Saccharomyces cerevisiae Superoxide dismutase [Cu-Zn] (SOD1)

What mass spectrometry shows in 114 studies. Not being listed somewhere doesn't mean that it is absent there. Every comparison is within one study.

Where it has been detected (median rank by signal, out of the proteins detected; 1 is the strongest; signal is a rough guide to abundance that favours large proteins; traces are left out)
  colonies; no. 12 of 2500 (1 study)
  cultured cells; no. 91 of 2800 (97 studies, middle half 48 to 190)
  meiotic cells; no. 110 of 2600 (1 study)
  yeast bread (Triticum aestivum with Saccharomyces cerevisiae); no. 110 of 1400 (1 study)

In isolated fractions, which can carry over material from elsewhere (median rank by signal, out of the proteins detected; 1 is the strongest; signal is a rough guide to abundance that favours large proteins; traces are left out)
  cultured cells, mitochondria; no. 100 of 2900 (4 studies, 55 to 580)
  cultured cells, cytosol; no. 100 of 2600 (1 study)
  cultured cells, 12,000 g pellet; no. 230 of 3600 (1 study)
  cultured cells, 3,000 g pellet; no. 240 of 3900 (1 study)
  cultured cells, 6,000 g pellet; no. 260 of 4000 (1 study)
  cultured cells, 24,000 g pellet; no. 250 of 3400 (1 study)
  cultured cells, monosome fraction F1; no. 140 of 1000 (1 study)
  cultured cells, 1,000 g pellet; no. 280 of 3900 (1 study)
  cultured cells, polysome fraction F2 (disomes); no. 150 of 920 (1 study)
  cultured cells, polysome fraction F3; no. 160 of 840 (1 study)
  cultured cells, polysome fraction F4; no. 190 of 810 (1 study)
  cultured cells, soluble fraction; no. 340 of 2700 (3 studies, 200 to 360)
  cultured cells, vacuoles; no. 280 of 1600 (4 studies, 43 to 310)
  cultured cells, heavy polysome fraction F5; no. 200 of 680 (1 study)
  cultured cells, 78,000 g pellet; no. 550 of 2800 (1 study)
  cultured cells, nucleus; no. 620 of 3300 (1 study)
  cultured cells, insoluble fraction; no. 670 of 3000 (2 studies, 670 to 680)

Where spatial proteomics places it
  cytosol; yeast cells

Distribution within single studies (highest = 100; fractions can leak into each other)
  fractions of cultured cells: whole 100, crude membranes 11, ER membranes, Rtn1 immunoisolation 9, carbonate-washed membranes 9
  fractions of cultured cells: 30 kDa filter retentate 100, 50 kDa filter retentate 80, 100 kDa filter retentate 15
  fractions of cultured cells: cytosol 100, 3,000 g pellet 30, 1,000 g pellet 24, 12,000 g pellet 22, down to 78,000 g pellet 6

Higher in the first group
  nitrogen limitation (C/N 30) vs carbon limitation [Saccharomyces cerevisiae chemostat cultures at dilution rate 0.2 per hour]: 1.7-fold (n=2)
  nitrogen limitation (C/N 50) vs carbon limitation [Saccharomyces cerevisiae chemostat cultures at dilution rate 0.2 per hour]: 2.1-fold (n=2)
  nitrogen limitation (C/N 115) vs carbon limitation [Saccharomyces cerevisiae chemostat cultures at dilution rate 0.2 per hour]: 1.9-fold (n=2)
  NatA knockout vs wild type, both grown on glycerol [BY4741 yeast cells]: 1.8-fold (n=3)
  H2O2 (0.4 mM, 1 h) vs unstressed, wild-type strain [Saccharomyces cerevisiae wild-type BY4742 cells grown in SCD medium]: 1.7-fold (n=4)
  tif51A-3 eIF5A mutant vs wild-type, both at 25°C [Saccharomyces cerevisiae BY4741 cells grown in YPD]: 2.5-fold (n=3)
  desiccated and rehydrated soluble fraction vs total lysate [clarified lysate of Saccharomyces cerevisiae BY4742 cells from log-phase culture]: 3.8-fold (n=3)
  prior heat shock vs no heat shock, 1 h glucose starvation [haploid Saccharomyces cerevisiae cells grown in SCD medium]: 2.1-fold (n=4)
  37 °C vs 23 °C in wild type [mitochondria isolated from Saccharomyces cerevisiae YPH499 cells]: 2-fold (n=4)

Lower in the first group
  Hsf1 depletion with Msn2/Msn4 deletion vs wild type, at 37 °C for 60 min [Saccharomyces cerevisiae cells]: 1.8-fold (n=3)
  42 °C for 30 min vs 25 °C, control strain [Saccharomyces cerevisiae anchor-away strain cells]: 1.9-fold (n=3)
  Hsf1 depletion with Msn2/Msn4 deletion vs control strain, at 37 °C for 30 min [Saccharomyces cerevisiae anchor-away strain cells]: 2.7-fold (n=3)
  0.45 mM H2O2 (15 min) vs untreated, monosome fraction [sucrose gradient fractions of formaldehyde-crosslinked cytoplasmic extracts from Saccharomyces cerevisiae BY4741 cells]: 3.2-fold (n=4)
  10 mM 3-AT (15 min) vs untreated, monosome fraction [sucrose gradient fractions of formaldehyde-crosslinked cytoplasmic extracts from Saccharomyces cerevisiae BY4741 cells]: 1.6-fold (n=4)
  Cdc48 C115S mutant vs wild type, at 24 h of growth [Saccharomyces cerevisiae whole-cell lysates from liquid culture]: 3.1-fold (n=4)
  8 mM DTT (2 h) vs untreated [whole-cell homogenate of Saccharomyces cerevisiae (strain SSY122) cells grown in SCD medium]: 1.6-fold (n=3)
  2 ug/ml tunicamycin (3 h) vs untreated [whole-cell homogenate of Saccharomyces cerevisiae (strain SSY122) cells grown in SCD medium]: 1.5-fold (n=3)
  ethanol vs glucose as carbon source, wild type [Saccharomyces cerevisiae cells]: 1.7-fold (n=4)

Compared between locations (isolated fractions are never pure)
  Elo3-isolated ER membranes vs whole cell lysate [Saccharomyces cerevisiae cells expressing Elo3 bait grown in SCD complete medium]: 12-fold lower (n=3)
  Rtn1-isolated ER membranes vs whole cell lysate [Saccharomyces cerevisiae cells expressing Rtn1 bait grown in SCD complete medium]: 12-fold lower (n=3)

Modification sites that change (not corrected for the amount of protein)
  S103 phosphorylation (P00445): 8 days of starvation vs exponential growth, both untreated [Saccharomyces cerevisiae cells grown in SD medium]: 8.1-fold higher (n=3)
  S103 phosphorylation (P00445): starvation vs exponential growth [Saccharomyces cerevisiae BY4741 cells]: 3.7-fold higher (n=2)
  S135 phosphorylation (P00445): nocodazole mitotic arrest (90 min) vs early S-phase (30 min) after release from G1 [W303 Saccharomyces cerevisiae cells synchronized in G1 with alpha factor and released]: 1.4-fold higher (n=3)
  S24 phosphorylation (P00445): 8 days of starvation vs exponential growth, both untreated [Saccharomyces cerevisiae cells grown in SD medium]: 4.7-fold higher (n=3)
  S24 phosphorylation (P00445): starvation vs exponential growth [Saccharomyces cerevisiae BY4741 cells]: 3.2-fold higher (n=2)
  S39 phosphorylation (P00445): 8 days of starvation vs exponential growth, both untreated [Saccharomyces cerevisiae cells grown in SD medium]: 5.8-fold higher (n=3)
  S39 phosphorylation (P00445): heat shock vs exponential growth, both untreated [Saccharomyces cerevisiae cells grown in SD medium]: 2.3-fold higher (n=3)
  S39 phosphorylation (P00445): starvation vs exponential growth [Saccharomyces cerevisiae BY4741 cells]: 2.9-fold higher (n=2)
  S99 phosphorylation (P00445): 8 days of starvation vs exponential growth, both untreated [Saccharomyces cerevisiae cells grown in SD medium]: 9.9-fold higher (n=3)
  S99 phosphorylation (P00445): starvation vs exponential growth [Saccharomyces cerevisiae BY4741 cells]: 2.4-fold higher (n=2)
  T111 phosphorylation (P00445): nitrogen starvation vs exponential growth, wild type [Saccharomyces cerevisiae wild-type cells grown in synthetic dextrose complete medium]: 1.8-fold higher (n=6)
  T71 phosphorylation (P00445): nitrogen starvation vs exponential growth, wild type [Saccharomyces cerevisiae wild-type cells grown in synthetic dextrose complete medium]: 1.7-fold higher (n=6)